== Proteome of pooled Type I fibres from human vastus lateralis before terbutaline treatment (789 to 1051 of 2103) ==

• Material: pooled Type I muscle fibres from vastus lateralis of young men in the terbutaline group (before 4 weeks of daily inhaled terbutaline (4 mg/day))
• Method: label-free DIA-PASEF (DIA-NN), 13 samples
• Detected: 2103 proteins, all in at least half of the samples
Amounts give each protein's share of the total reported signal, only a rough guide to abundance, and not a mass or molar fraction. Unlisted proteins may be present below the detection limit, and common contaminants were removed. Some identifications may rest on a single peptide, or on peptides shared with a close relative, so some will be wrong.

789. RPL22, Large ribosomal subunit protein eL22	92 ppm
790. RAP2C, Ras-related protein Rap-2c	91 ppm, detected in 12 of 13
791. RAB14, Ras-related protein Rab-14	91 ppm
792. CAV1, Caveolin-1	91 ppm
793. KPNA3, Importin subunit alpha-4	91 ppm
794. PPA2, Inorganic pyrophosphatase 2, mitochondrial	91 ppm
795. CTSB, Cathepsin B	91 ppm
796. UFM1, Ubiquitin-fold modifier 1	91 ppm
797. MPC2, Mitochondrial pyruvate carrier 2	91 ppm
798. APOH, Beta-2-glycoprotein 1	91 ppm
799. ARF1, ADP-ribosylation factor 1	91 ppm
800. PNPO, Pyridoxine-5'-phosphate oxidase	90 ppm
801. HARS2, Histidine--tRNA ligase, mitochondrial	90 ppm
802. LAMB1, Laminin subunit beta-1	90 ppm
803. TIMM8A, Mitochondrial import inner membrane translocase subunit Tim8 A	89 ppm
804. PABPC4, Polyadenylate-binding protein 4	89 ppm
805. GPX3, Glutathione peroxidase 3	89 ppm
806. MYPN, Myopalladin	89 ppm
807. RPS19, Small ribosomal subunit protein eS19	89 ppm, detected in 12 of 13
808. SEPTIN7, Septin-7	89 ppm
809. NAP1L1, Nucleosome assembly protein 1-like 1	88 ppm
810. UBE2G1, Ubiquitin-conjugating enzyme E2 G1	88 ppm
811. CAPNS1, Calpain small subunit 1	88 ppm
812. PSMC4, 26S proteasome regulatory subunit 6B	88 ppm
813. FKBP2, Peptidyl-prolyl cis-trans isomerase FKBP2	88 ppm, detected in 11 of 13
814. TRAP1, Heat shock protein 75 kDa, mitochondrial	88 ppm
815. APOO, MICOS complex subunit MIC26	88 ppm
816. ASAH1, Acid ceramidase	88 ppm
817. LDHD, Probable D-lactate dehydrogenase, mitochondrial	88 ppm
818. MAP2K6, Dual specificity mitogen-activated protein kinase kinase 6	87 ppm
819. GLRX, Glutaredoxin-1	87 ppm
820. PRKAB2, 5'-AMP-activated protein kinase subunit beta-2	87 ppm
821. GSTM1, Glutathione S-transferase Mu 1	87 ppm
822. KIF5B, Kinesin-1 heavy chain	87 ppm
823. CLNS1A, Methylosome subunit pICln	86 ppm
824. MYH14, Myosin-14	86 ppm
825. PLIN2, Perilipin-2	86 ppm
826. NT5C1A, Cytosolic 5'-nucleotidase 1A	86 ppm
827. COA6, Cytochrome c oxidase assembly factor 6 homolog	86 ppm
828. NIT2, Omega-amidase NIT2	86 ppm
829. PSMF1, Proteasome inhibitor PI31 subunit	86 ppm
830. STAC3, SH3 and cysteine-rich domain-containing protein 3	86 ppm
831. SMIM20, Small integral membrane protein 20	86 ppm
832. LMOD3, Leiomodin-3	86 ppm
833. PTGES3, Prostaglandin E synthase 3	86 ppm
834. SPTBN1, Spectrin beta chain, non-erythrocytic 1	85 ppm
835. CAP1, Adenylyl cyclase-associated protein 1	85 ppm
836. TBCB, Tubulin-folding cofactor B	85 ppm
837. TINAGL1, Tubulointerstitial nephritis antigen-like	85 ppm
838. EDF1, Endothelial differentiation-related factor 1	85 ppm
839. GPX4, Phospholipid hydroperoxide glutathione peroxidase GPX4	85 ppm
840. DPYSL2, Dihydropyrimidinase-related protein 2	85 ppm
841. CNDP2, Cytosolic non-specific dipeptidase	85 ppm
842. HNRNPH1, Heterogeneous nuclear ribonucleoprotein H	84 ppm
843. CZIB, CXXC motif containing zinc binding protein	84 ppm
844. AQP1, Aquaporin-1	84 ppm
845. PPP1R3A, Protein phosphatase 1 regulatory subunit 3A	84 ppm
846. ARL3, ADP-ribosylation factor-like protein 3	84 ppm
847. FN3K, Fructosamine-3-kinase	84 ppm
848. ASPA, Aspartoacylase	84 ppm
849. PAFAH1B1, Platelet-activating factor acetylhydrolase IB subunit beta	84 ppm
850. MTCH2, Mitochondrial carrier homolog 2	83 ppm
851. PLGRKT, Plasminogen receptor (KT)	83 ppm
852. ACTN4, Alpha-actinin-4	83 ppm
853. MYH13, Myosin-13	83 ppm
854. FIS1, Mitochondrial fission 1 protein	83 ppm
855. KGD4, Alpha-ketoglutarate dehydrogenase component 4	83 ppm
856. MIX23, Protein MIX23	83 ppm
857. SLC27A1, Long-chain fatty acid transport protein 1	83 ppm
858. ENSA, Alpha-endosulfine	82 ppm
859. G3BP2, Ras GTPase-activating protein-binding protein 2	82 ppm
860. RPS4X, Small ribosomal subunit protein eS4, X isoform	82 ppm
861. ACTR2, Actin-related protein 2	82 ppm
862. RTN4, Reticulon-4	82 ppm
863. GLUD1, Glutamate dehydrogenase 1, mitochondrial	82 ppm
864. LETM1, Mitochondrial proton/calcium exchanger protein	82 ppm
865. RPL12, Large ribosomal subunit protein uL11	81 ppm
866. PEA15, Astrocytic phosphoprotein PEA-15	81 ppm
867. HDDC2, 5'-deoxynucleotidase HDDC2	81 ppm
868. VAMP5, Vesicle-associated membrane protein 5	81 ppm
869. LANCL1, Glutathione S-transferase LANCL1	81 ppm
870. IDI1, Isopentenyl-diphosphate Delta-isomerase 1	81 ppm
871. S100A11, Protein S100-A11	81 ppm
872. NEDD8, Ubiquitin-like protein NEDD8	81 ppm
873. CAB39, Calcium-binding protein 39	81 ppm
874. TBCA, Tubulin-specific chaperone A	80 ppm
875. NAMPT, Nicotinamide phosphoribosyltransferase	80 ppm
876. PBXIP1, Pre-B-cell leukemia transcription factor-interacting protein 1	80 ppm
877. ACAD8, Isobutyryl-CoA dehydrogenase, mitochondrial	80 ppm
878. MMUT, Methylmalonyl-CoA mutase, mitochondrial	80 ppm
879. CLU, Clusterin	80 ppm
880. LRRC47, Leucine-rich repeat-containing protein 47	80 ppm
881. CSRP1, Cysteine and glycine-rich protein 1	80 ppm
882. SERPING1, Plasma protease C1 inhibitor	79 ppm
883. MRPL46, Large ribosomal subunit protein mL46	79 ppm
884. COL4A2, Collagen alpha-2(IV) chain	79 ppm
885. ADH1B, All-trans-retinol dehydrogenase [NAD(+)] ADH1B	79 ppm
886. MAP3K20, Mitogen-activated protein kinase kinase kinase 20	78 ppm
887. PPP1R12B, Protein phosphatase 1 regulatory subunit 12B	78 ppm
888. ENOPH1, Enolase-phosphatase E1	78 ppm
889. CTBP1, C-terminal-binding protein 1	78 ppm
890. RHOA, Transforming protein RhoA	78 ppm
891. PRELP, Prolargin	77 ppm
892. PPP1R7, Protein phosphatase 1 regulatory subunit 7	77 ppm
893. GCLM, Glutamate--cysteine ligase regulatory subunit	77 ppm
894. FECH, Ferrochelatase, mitochondrial	77 ppm
895. EIF3K, Eukaryotic translation initiation factor 3 subunit K	77 ppm
896. CA4, Carbonic anhydrase 4	77 ppm
897. FYCO1, FYVE and coiled-coil domain-containing protein 1	77 ppm
898. RAB11B, Ras-related protein Rab-11B	77 ppm
899. SURF1, Surfeit locus protein 1	76 ppm
900. TMOD1, Tropomodulin-1	76 ppm
901. TLN1, Talin-1	76 ppm
902. TPSB2, Tryptase beta-2	76 ppm
903. SSPN, Sarcospan	76 ppm
904. YBX3, Y-box-binding protein 3	76 ppm
905. EPM2A, Laforin	76 ppm
906. LONP1, Lon protease homolog, mitochondrial	75 ppm
907. EIF4G1, Eukaryotic translation initiation factor 4 gamma 1	75 ppm
908. PRKCSH, Glucosidase 2 subunit beta	75 ppm
909. MCTS1, Malignant T-cell-amplified sequence 1	75 ppm
910. PAK2, Serine/threonine-protein kinase PAK 2	75 ppm
911. CLIP1, CAP-Gly domain-containing linker protein 1	75 ppm
912. HOMER1, Homer protein homolog 1	75 ppm
913. EIF4E, Eukaryotic translation initiation factor 4E	74 ppm
914. TCP1, T-complex protein 1 subunit alpha	74 ppm
915. ANXA4, Annexin A4	74 ppm
916. SLC35A4, SLC35A4 upstream open reading frame protein	74 ppm
917. CMPK1, UMP-CMP kinase	74 ppm
918. C11orf54, Ester hydrolase C11orf54	74 ppm
919. SGCA, Alpha-sarcoglycan	74 ppm
920. NIF3L1, NIF3-like protein 1	73 ppm
921. HTRA2, Serine protease HTRA2, mitochondrial	73 ppm
922. RPS6KA3, Ribosomal protein S6 kinase alpha-3	73 ppm
923. TUBA1B, Tubulin alpha-1B chain	73 ppm
924. MRPS23, Small ribosomal subunit protein mS23	72 ppm
925. RPL5, Large ribosomal subunit protein uL18	72 ppm
926. WARS1, Tryptophan--tRNA ligase, cytoplasmic	72 ppm
927. EIF3D, Eukaryotic translation initiation factor 3 subunit D	72 ppm, detected in 12 of 13
928. RAD23B, UV excision repair protein RAD23 homolog B	72 ppm
929. CAVIN4, Caveolae-associated protein 4	71 ppm
930. SRI, Sorcin	71 ppm
931. DBT, Lipoamide acyltransferase component of branched-chain alpha-keto acid dehydrogenase complex, mitochondrial	71 ppm
932. COPS3, COP9 signalosome complex subunit 3	71 ppm
933. KYAT1, Kynurenine--oxoglutarate transaminase 1	71 ppm
934. UBA3, NEDD8-activating enzyme E1 catalytic subunit	71 ppm
935. GRPEL1, GrpE protein homolog 1, mitochondrial	71 ppm
936. NEXN, Nexilin	71 ppm
937. PSMD1, 26S proteasome non-ATPase regulatory subunit 1	71 ppm
938. FARSA, Phenylalanine--tRNA ligase alpha subunit	71 ppm
939. PSMB5, Proteasome subunit beta type-5	71 ppm
940. GCDH, Glutaryl-CoA dehydrogenase, mitochondrial	71 ppm
941. ATPAF1, ATP synthase mitochondrial F1 complex assembly factor 1	71 ppm
942. S100A4, Protein S100-A4	71 ppm
943. TRIM54, Tripartite motif-containing protein 54	71 ppm
944. PFDN6, Prefoldin subunit 6	70 ppm
945. FLNA, Filamin-A	70 ppm
946. ANK1, Ankyrin-1	70 ppm
947. MMRN2, Multimerin-2	70 ppm
948. CUL5, Cullin-5	70 ppm
949. HNRNPK, Heterogeneous nuclear ribonucleoprotein K	70 ppm
950. EMD, Emerin	70 ppm
951. ERLIN2, Erlin-2	70 ppm
952. PGAM1, Phosphoglycerate mutase 1	70 ppm
953. ACAA1, 3-ketoacyl-CoA thiolase, peroxisomal	70 ppm
954. DNPEP, Aspartyl aminopeptidase	70 ppm
955. SQOR, Sulfide:quinone oxidoreductase, mitochondrial	69 ppm, detected in 8 of 13
956. TMED10, Transmembrane emp24 domain-containing protein 10	69 ppm
957. CES2, Cocaine esterase	69 ppm
958. DDX3Y, ATP-dependent RNA helicase DDX3Y	69 ppm
959. KARS1, Lysine--tRNA ligase	69 ppm
960. PSMA7, Proteasome subunit alpha type-7	69 ppm
961. HSPB3, Heat shock protein beta-3	68 ppm
962. SNF8, Vacuolar-sorting protein SNF8	68 ppm
963. SUMO2, Small ubiquitin-related modifier 2	68 ppm
964. PSMB2, Proteasome subunit beta type-2	68 ppm
965. BCL2L13, Bcl-2-like protein 13	68 ppm
966. ILK, Scaffold protein ILK	68 ppm
967. MAP2K1, Dual specificity mitogen-activated protein kinase kinase 1	68 ppm
968. SGTA, Small glutamine-rich tetratricopeptide repeat-containing protein alpha	68 ppm
969. DCXR, L-xylulose reductase	68 ppm
970. PSMC1, 26S proteasome regulatory subunit 4	68 ppm
971. EPRS1, Bifunctional glutamate/proline--tRNA ligase	68 ppm
972. AKR1C3, Aldo-keto reductase family 1 member C3	67 ppm
973. MSI2, RNA-binding protein Musashi homolog 2	67 ppm
974. OPLAH, 5-oxoprolinase	67 ppm
975. UBE2L3, Ubiquitin-conjugating enzyme E2 L3	67 ppm
976. SCRN2, Secernin-2	67 ppm
977. EIF1, Eukaryotic translation initiation factor 1	67 ppm
978. BLVRB, Flavin reductase (NADPH)	67 ppm
979. PLCD4, 1-phosphatidylinositol 4,5-bisphosphate phosphodiesterase delta-4	67 ppm
980. SEC22B, Vesicle-trafficking protein SEC22b	67 ppm
981. ERAP1, Endoplasmic reticulum aminopeptidase 1	67 ppm
982. PSMD6, 26S proteasome non-ATPase regulatory subunit 6	67 ppm
983. IMPA2, Inositol monophosphatase 2	67 ppm
984. THEM4, Acyl-coenzyme A thioesterase THEM4	66 ppm, detected in 10 of 13
985. PGLS, 6-phosphogluconolactonase	66 ppm
986. AKR1A1, Aldo-keto reductase family 1 member A1	66 ppm
987. RDH13, Retinol dehydrogenase 13	66 ppm
988. REEP5, Receptor expression-enhancing protein 5	66 ppm
989. EIF4EBP1, Eukaryotic translation initiation factor 4E-binding protein 1	66 ppm
990. PACSIN3, Protein kinase C and casein kinase substrate in neurons protein 3	66 ppm
991. COPS4, COP9 signalosome complex subunit 4	66 ppm
992. VPS4A, Vacuolar protein sorting-associated protein 4A	66 ppm
993. IMPDH2, Inosine-5'-monophosphate dehydrogenase 2	66 ppm
994. MAPRE1, Microtubule-associated protein RP/EB family member 1	66 ppm
995. LTF, Lactotransferrin	66 ppm
996. NFU1, NFU1 iron-sulfur cluster scaffold homolog, mitochondrial	65 ppm
997. TAGLN, Transgelin	65 ppm
998. YWHAQ, 14-3-3 protein theta	65 ppm
999. HDHD2, Haloacid dehalogenase-like hydrolase domain-containing protein 2	65 ppm
1000. HSD17B10, 3-hydroxyacyl-CoA dehydrogenase type-2	65 ppm
1001. FUBP1, Far upstream element-binding protein 1	65 ppm
1002. COPS5, COP9 signalosome complex subunit 5	65 ppm
1003. TSFM, Elongation factor Ts, mitochondrial	65 ppm
1004. COPS6, COP9 signalosome complex subunit 6	64 ppm
1005. PDCD6IP, Programmed cell death 6-interacting protein	64 ppm
1006. DYNC1H1, Cytoplasmic dynein 1 heavy chain 1	64 ppm
1007. RPS8, Small ribosomal subunit protein eS8	64 ppm
1008. RPS25, Small ribosomal subunit protein eS25	64 ppm
1009. PFKL, ATP-dependent 6-phosphofructokinase, liver type	64 ppm, detected in 11 of 13
1010. L2HGDH, L-2-hydroxyglutarate dehydrogenase, mitochondrial	64 ppm
1011. IDH3G, Isocitrate dehydrogenase [NAD] subunit gamma, mitochondrial	64 ppm
1012. FGG, Fibrinogen gamma chain	64 ppm
1013. RMDN1, Regulator of microtubule dynamics protein 1	63 ppm
1014. PLPBP, Pyridoxal phosphate homeostasis protein	63 ppm
1015. RAB21, Ras-related protein Rab-21	63 ppm
1016. CD9, CD9 antigen	63 ppm
1017. RDX, Radixin	63 ppm
1018. DNPH1, 5-hydroxymethyl-dUMP N-hydrolase	63 ppm
1019. USP15, Ubiquitin carboxyl-terminal hydrolase 15	63 ppm
1020. DYNLRB1, Dynein light chain roadblock-type 1	63 ppm
1021. PSMC2, 26S proteasome regulatory subunit 7	63 ppm
1022. TPD52L2, Tumor protein D54	63 ppm
1023. RPL27, Large ribosomal subunit protein eL27	63 ppm, detected in 12 of 13
1024. UBE2I, SUMO-conjugating enzyme UBC9	63 ppm
1025. CACNA1S, Voltage-dependent L-type calcium channel subunit alpha-1S	63 ppm
1026. SRSF1, Serine/arginine-rich splicing factor 1	63 ppm, detected in 10 of 13
1027. RBMX, RNA-binding motif protein, X chromosome	62 ppm
1028. LCMT1, Leucine carboxyl methyltransferase 1	62 ppm, detected in 12 of 13
1029. SPTAN1, Spectrin alpha chain, non-erythrocytic 1	62 ppm
1030. LMAN1, Protein ERGIC-53	62 ppm
1031. F2, Prothrombin	62 ppm
1032. ARPC3, Actin-related protein 2/3 complex subunit 3	62 ppm
1033. CPT1B, Carnitine O-palmitoyltransferase 1, muscle isoform	62 ppm
1034. SEPTIN2, Septin-2	61 ppm
1035. MAT2A, S-adenosylmethionine synthase isoform type-2	61 ppm
1036. SCCPDH, Saccharopine dehydrogenase-like oxidoreductase	61 ppm, detected in 12 of 13
1037. NAGK, N-acetyl-D-glucosamine kinase	61 ppm
1038. HNRNPU, Heterogeneous nuclear ribonucleoprotein U	61 ppm
1039. C4A, Complement C4-A	61 ppm
1040. ISOC1, Isochorismatase domain-containing protein 1	61 ppm
1041. PTMS, Parathymosin	61 ppm
1042. EHD1, EH domain-containing protein 1	61 ppm
1043. PMPCA, Mitochondrial-processing peptidase subunit alpha	60 ppm
1044. VBP1, Prefoldin subunit 3	60 ppm
1045. SGCD, Delta-sarcoglycan	60 ppm
1046. PHKA1, Phosphorylase b kinase regulatory subunit alpha, skeletal muscle isoform	60 ppm
1047. JPH1, Junctophilin-1	60 ppm
1048. FKBP4, Peptidyl-prolyl cis-trans isomerase FKBP4	60 ppm
1049. SUB1, Activated RNA polymerase II transcriptional coactivator p15	60 ppm
1050. CAVIN2, Caveolae-associated protein 2	60 ppm
1051. PSMA2, Proteasome subunit alpha type-2	60 ppm